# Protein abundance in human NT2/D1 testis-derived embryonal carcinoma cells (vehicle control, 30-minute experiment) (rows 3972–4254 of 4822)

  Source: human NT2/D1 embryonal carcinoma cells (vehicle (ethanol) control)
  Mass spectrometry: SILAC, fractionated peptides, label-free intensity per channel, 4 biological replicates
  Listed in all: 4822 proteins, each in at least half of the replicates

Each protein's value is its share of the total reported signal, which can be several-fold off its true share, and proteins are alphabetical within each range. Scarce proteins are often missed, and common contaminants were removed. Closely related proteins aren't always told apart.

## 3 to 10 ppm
  AGPAT5 1-acyl-sn-glycerol-3-phosphate acyltransferase epsilon
  AGTPBP1 Cytosolic carboxypeptidase 1
  AKAP17A A-kinase anchor protein 17A
  AMFR E3 ubiquitin-protein ligase AMFR
  ANO10 Anoctamin-10
  ARAF Serine/threonine-protein kinase A-Raf
  ARFGEF2 Brefeldin A-inhibited guanine nucleotide-exchange protein 2
  ATF2 Cyclic AMP-dependent transcription factor ATF-2
  ATPAF2 ATP synthase mitochondrial F1 complex assembly factor 2
  ATRN Attractin
  BNIP2/ATCAY BCL2/adenovirus E1B 19 kDa protein-interacting protein 2
  C1orf50 Uncharacterized protein C1orf50
  CASTOR2 Cytosolic arginine sensor for mTORC1 subunit 2
  CBLL1 E3 ubiquitin-protein ligase Hakai
  CCDC25 Coiled-coil domain-containing protein 25
  CD200 OX-2 membrane glycoprotein
  CDK5 Cyclin-dependent kinase 5
  COMMD4 COMM domain-containing protein 4
  DHRS4/DHRS4L2 Dehydrogenase/reductase SDR family member 4
  DSCC1 Sister chromatid cohesion protein DCC1
  ELMO2 Engulfment and cell motility protein 2
  ERCC2 General transcription and DNA repair factor IIH helicase subunit XPD
  FAIM Fas apoptotic inhibitory molecule 1
  FBXO7 F-box only protein 7
  FERMT1 Fermitin family homolog 1
  GOLGA3 Golgin subfamily A member 3
  HEATR3 HEAT repeat-containing protein 3
  INTS8 Integrator complex subunit 8
  IPO13 Importin-13
  ITGA2 Integrin alpha-2
  JAM3 Junctional adhesion molecule C
  KDM2B Lysine-specific demethylase 2B
  KDM5B Lysine-specific demethylase 5B
  KTI12 Protein KTI12 homolog
  LHPP Phospholysine phosphohistidine inorganic pyrophosphate phosphatase
  MED1 Mediator of RNA polymerase II transcription subunit 1
  MED16 Mediator of RNA polymerase II transcription subunit 16
  MGA MAX gene-associated protein
  MZT2A/MZT2B Mitotic-spindle organizing protein 2A
  NDUFA6 NADH dehydrogenase [ubiquinone] 1 alpha subcomplex subunit 6
  NDUFC2 NADH dehydrogenase [ubiquinone] 1 subunit C2
  NEB Nebulin
  NECAP2 Adaptin ear-binding coat-associated protein 2
  NID1 Nidogen-1
  NSL1 Kinetochore-associated protein NSL1 homolog
  OSBPL6 Oxysterol-binding protein-related protein 6
  PDRG1 p53 and DNA damage-regulated protein 1
  PDXP Chronophin
  PECR Peroxisomal trans-2-enoyl-CoA reductase
  PHLDB2 Pleckstrin homology-like domain family B member 2
  POLR2M DNA-directed RNA polymerase II subunit GRINL1A
  PPCDC Phosphopantothenoylcysteine decarboxylase
  PPM1A Protein phosphatase 1A
  PPP3CA Protein phosphatase 3 catalytic subunit alpha
  PRKAB1 5'-AMP-activated protein kinase subunit beta-1
  PRKACA cAMP-dependent protein kinase catalytic subunit alpha
  RCOR3 REST corepressor 3
  RHOC Rho-related GTP-binding protein RhoC
  SALL3 Sal-like protein 3
  SAP130 Histone deacetylase complex subunit SAP130
  SCPEP1 Retinoid-inducible serine carboxypeptidase
  SEC61A2 Protein transport protein Sec61 subunit alpha isoform 2
  SELENON Selenoprotein N
  SH3KBP1 SH3 domain-containing kinase-binding protein 1
  SPINT1 Kunitz-type protease inhibitor 1
  SPOUT1 28S rRNA (uridine-N(3))-methyltransferase
  SYT2 Synaptotagmin-2
  TADA1 Transcriptional adapter 1
  TDRKH Tudor and KH domain-containing protein
  THAP11 THAP domain-containing protein 11
  TLK1 Serine/threonine-protein kinase tousled-like 1
  TMED1 Transmembrane emp24 domain-containing protein 1
  TOX4 TOX high mobility group box family member 4
  TRAPPC8 Trafficking protein particle complex subunit 8
  TRIM23 E3 ubiquitin-protein ligase TRIM23
  TRIM32 E3 ubiquitin-protein ligase TRIM32
  USE1 Vesicle transport protein USE1
  USP16 Ubiquitin carboxyl-terminal hydrolase 16
  VIPAS39 Spermatogenesis-defective protein 39 homolog
  YEATS4 YEATS domain-containing protein 4
  ZBED1 E3 SUMO-protein ligase ZBED1
  ZBTB10 Zinc finger and BTB domain-containing protein 10
  ZFC3H1 Zinc finger C3H1 domain-containing protein
  ZNF830 Zinc finger protein 830

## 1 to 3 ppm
  ACAD10 Acyl-CoA dehydrogenase family member 10
  ADAM17 Disintegrin and metalloproteinase domain-containing protein 17
  ADRA1A/KCNE1 Alpha-1A adrenergic receptor
  APBB1 Amyloid beta precursor protein binding family B member 1
  ASCC2 Activating signal cointegrator 1 complex subunit 2
  ATM Serine-protein kinase ATM
  AVL9 Late secretory pathway protein AVL9 homolog
  BACH1 Transcription regulator protein BACH1
  BCL10 B-cell lymphoma/leukemia 10
  BCL2L1 Bcl-2-like protein 1
  BMPR1A Bone morphogenetic protein receptor type-1A
  BRI3BP BRI3-binding protein
  C16orf87 UPF0547 protein C16orf87
  CALCOCO2 Calcium-binding and coiled-coil domain-containing protein 2
  CAMSAP2 Calmodulin-regulated spectrin-associated protein 2
  CC2D1A Coiled-coil and C2 domain-containing protein 1A
  CCDC85C Coiled-coil domain-containing protein 85C
  CCDC93 Coiled-coil domain-containing protein 93
  CCND1 G1/S-specific cyclin-D1
  CCNDBP1 Cyclin-D1-binding protein 1
  CDK5RAP3 CDK5 regulatory subunit-associated protein 3
  CDKAL1 Threonylcarbamoyladenosine tRNA methylthiotransferase
  CELF2 CUGBP Elav-like family member 2
  CEMIP2 Cell surface hyaluronidase CEMIP2
  CHMP2A Charged multivesicular body protein 2a
  CLGN Calmegin
  COG3 Conserved oligomeric Golgi complex subunit 3
  COP1 E3 ubiquitin-protein ligase COP1
  CRCP DNA-directed RNA polymerase III subunit RPC9
  CYP20A1 Cytochrome P450 20A1
  DDX19B ATP-dependent RNA helicase DDX19B
  DENND10/DENND10P1 DENN domain-containing protein 10
  DHX34 Probable ATP-dependent RNA helicase DHX34
  DNAAF10 Dynein axonemal assembly factor 10
  E2F4 Transcription factor E2F4
  ECE1 Endothelin-converting enzyme 1
  EDEM3 ER degradation-enhancing alpha-mannosidase-like protein 3
  EED Polycomb protein EED
  EFHD1 EF-hand domain-containing protein D1
  EPHX2 Bifunctional epoxide hydrolase 2
  ERICH1 Glutamate-rich protein 1
  EXOC1 Exocyst complex component 1
  EXOC6B Exocyst complex component 6B
  EZH2 Histone-lysine N-methyltransferase EZH2
  FAM114A2 Protein FAM114A2
  FAM120C Constitutive coactivator of PPAR-gamma-like protein 2
  FAM169A Soluble lamin-associated protein of 75 kDa
  FAM76A/FAM76B Protein FAM76A
  FBXL12 F-box/LRR-repeat protein 12
  FIGNL1 Fidgetin-like protein 1
  FOCAD Focadhesin
  GALNT1 Polypeptide N-acetylgalactosaminyltransferase 1
  GBA1 Lysosomal acid glucosylceramidase
  GCFC2 Intron Large complex component GCFC2
  GNB1L Guanine nucleotide-binding protein subunit beta-like protein 1
  GPCPD1 Glycerophosphocholine phosphodiesterase GPCPD1
  GRAMD1A Protein Aster-A
  GRN Progranulin
  GTF2A2 Transcription initiation factor IIA subunit 2
  GTF2H4 General transcription factor IIH subunit 4
  HAUS7 HAUS augmin-like complex subunit 7
  HERC2/HERC2P3 E3 ubiquitin-protein ligase HERC2
  HIF1AN Hypoxia-inducible factor 1-alpha inhibitor
  ING1 Inhibitor of growth protein 1
  INTS9 Integrator complex subunit 9
  JARID2 Protein Jumonji
  KCTD15 BTB/POZ domain-containing protein KCTD15
  KIAA1671 Uncharacterized protein KIAA1671
  KIF14 Kinesin-like protein KIF14
  KIF1C Kinesin-like protein KIF1C
  KIF20B Kinesin-like protein KIF20B
  KLF16 Krueppel-like factor 16
  KLHL12 Kelch-like protein 12
  KLK6 Kallikrein-6
  KRR1 KRR1 small subunit processome component homolog
  LDB1 LIM domain-binding protein 1
  LIMD2 LIM domain-containing protein 2
  LIN9 Protein lin-9 homolog
  LPCAT4 Lysophospholipid acyltransferase LPCAT4
  LRRN1 Leucine-rich repeat neuronal protein 1
  LZIC Protein LZIC
  MACROD1 ADP-ribose glycohydrolase MACROD1
  MAPK7 Mitogen-activated protein kinase 7
  MAX Protein max
  MB21D2 Nucleotidyltransferase MB21D2
  MED24 Mediator of RNA polymerase II transcription subunit 24
  MMACHC Cyanocobalamin reductase / alkylcobalamin dealkylase
  MOB3B MOB kinase activator 3B
  MPHOSPH8 M-phase phosphoprotein 8
  MT1F Metallothionein-1F
  MTFP1 Mitochondrial fission process protein 1
  MTFR1L Mitochondrial fission regulator 1-like
  MTMR14 Phosphatidylinositol-3,5-bisphosphate 3-phosphatase MTMR14
  MTMR9 Myotubularin-related protein 9
  MYO1E Unconventional myosin-Ie
  N4BP3 NEDD4-binding protein 3
  NAGLU Alpha-N-acetylglucosaminidase
  NCAPH2 Condensin-2 complex subunit H2
  NDUFA12 NADH dehydrogenase [ubiquinone] 1 alpha subcomplex subunit 12
  NDUFA2 NADH dehydrogenase [ubiquinone] 1 alpha subcomplex subunit 2
  NECTIN3 Nectin-3
  NEK3 Serine/threonine-protein kinase Nek3
  NHLRC2 NHL repeat-containing protein 2
  NIPBL Nipped-B-like protein
  NLRX1 NLR family member X1
  NOM1 Nucleolar MIF4G domain-containing protein 1
  NOTCH3 Neurogenic locus notch homolog protein 3
  NPEPL1/CADM3/SEMA6D Probable aminopeptidase NPEPL1
  NR2F6 Nuclear receptor subfamily 2 group F member 6
  NSMCE4A Non-structural maintenance of chromosomes element 4 homolog A
  NUS1 Dehydrodolichyl diphosphate synthase complex subunit NUS1
  OTUD6B Deubiquitinase OTUD6B
  OXA1L Mitochondrial inner membrane protein OXA1L
  P4HA2 Prolyl 4-hydroxylase subunit alpha-2
  PAK1IP1 p21-activated protein kinase-interacting protein 1
  PAX3/PAM Paired box protein Pax-3
  PCSK9 Proprotein convertase subtilisin/kexin type 9
  PDLIM2 PDZ and LIM domain protein 2
  PIGQ/AIPL1/ZNF300 Phosphatidylinositol N-acetylglucosaminyltransferase subunit Q
  PIKFYVE 1-phosphatidylinositol 3-phosphate 5-kinase
  PLIN2 Perilipin-2
  PNMA8A Paraneoplastic antigen-like protein 8A
  POLR3H DNA-directed RNA polymerase III subunit RPC8
  PPIP5K2 Inositol hexakisphosphate and diphosphoinositol-pentakisphosphate kinase 2
  PPP1R10 Serine/threonine-protein phosphatase 1 regulatory subunit 10
  PRKAA1 5'-AMP-activated protein kinase catalytic subunit alpha-1
  PROK2/ZSCAN22 Prokineticin-2
  PTPRS Receptor-type tyrosine-protein phosphatase S
  PUDP Pseudouridine-5'-phosphatase
  PUS3 tRNA pseudouridine(38/39) synthase
  PUS7L Pseudouridylate synthase PUS7L
  RAB2B Ras-related protein Rab-2B
  RABGGTA Geranylgeranyl transferase type-2 subunit alpha
  RALGAPB Ral GTPase-activating protein subunit beta
  RAPGEF1 Rap guanine nucleotide exchange factor 1
  RASA1 Ras GTPase-activating protein 1
  RC3H1 Roquin-1
  RCE1 CAAX prenyl protease 2
  REPIN1 DNA-binding protein REPIN1
  RGPD8/RGPD5 RANBP2-like and GRIP domain-containing protein 8
  RILPL1 RILP-like protein 1
  RIPK1 Receptor-interacting serine/threonine-protein kinase 1
  RPP38 Ribonuclease P protein subunit p38
  SARAF Store-operated calcium entry-associated regulatory factor
  SCAMP1 Secretory carrier-associated membrane protein 1
  SEPTIN3 Neuronal-specific septin-3
  SETD1A Histone-lysine N-methyltransferase SETD1A
  SHCBP1 SHC SH2 domain-binding protein 1
  SHOC2 Leucine-rich repeat protein SHOC-2
  SHTN1 Shootin-1
  SIRT6 NAD-dependent protein deacylase sirtuin-6
  SLAIN2 SLAIN motif-containing protein 2
  SLC6A2 Sodium-dependent noradrenaline transporter
  SLC6A6 Sodium- and chloride-dependent taurine transporter
  SLMAP Sarcolemmal membrane-associated protein
  SMC5 Structural maintenance of chromosomes protein 5
  SMG5 Nonsense-mediated mRNA decay factor SMG5
  SPTLC2 Serine palmitoyltransferase 2
  SRCAP Helicase SRCAP
  SUPT4H1 Transcription elongation factor SPT4
  TAF7 Transcription initiation factor TFIID subunit 7
  TBL1X F-box-like/WD repeat-containing protein TBL1X
  TCN2 Transcobalamin-2
  TIMM10 Mitochondrial import inner membrane translocase subunit Tim10
  TIMP1 Metalloproteinase inhibitor 1
  TMEM223 Transmembrane protein 223
  TMEM30A Cell cycle control protein 50A
  TMEM41A Transmembrane protein 41A
  TMTC3 Protein O-mannosyl-transferase TMTC3
  TNRC6B Trinucleotide repeat-containing gene 6B protein
  TRAPPC1 Trafficking protein particle complex subunit 1
  TRAPPC4 Trafficking protein particle complex subunit 4
  TRIM21 E3 ubiquitin-protein ligase TRIM21
  TSEN34 tRNA-splicing endonuclease subunit Sen34
  TSR3 18S rRNA aminocarboxypropyltransferase
  TXNL4A Thioredoxin-like protein 4A
  UBE3C Ubiquitin-protein ligase E3C
  UBR2 E3 ubiquitin-protein ligase UBR2
  UFSP2 Ufm1-specific protease 2
  UIMC1 BRCA1-A complex subunit RAP80
  UNC119 Protein unc-119 homolog A
  VPS18 Vacuolar protein sorting-associated protein 18 homolog
  VPS28 Vacuolar protein sorting-associated protein 28 homolog
  VPS53 Vacuolar protein sorting-associated protein 53 homolog
  VTI1B Vesicle transport through interaction with t-SNAREs homolog 1B
  WDR45B WD repeat domain phosphoinositide-interacting protein 3
  WDR70 WD repeat-containing protein 70
  WDR73 Integrator complex assembly factor WDR73
  WFS1 Wolframin
  XRCC4 DNA repair protein XRCC4
  ZGPAT Zinc finger CCCH-type with G patch domain-containing protein
  ZNF131 Zinc finger protein 131
  ZNF219 Zinc finger protein 219
  ZNF24 Zinc finger protein 24
  ZNF428 Zinc finger protein 428
  ZNF574 Zinc finger protein 574
  ZNF579 Zinc finger protein 579
  ZNF691 Zinc finger protein 691
  ZNHIT2 Zinc finger HIT domain-containing protein 2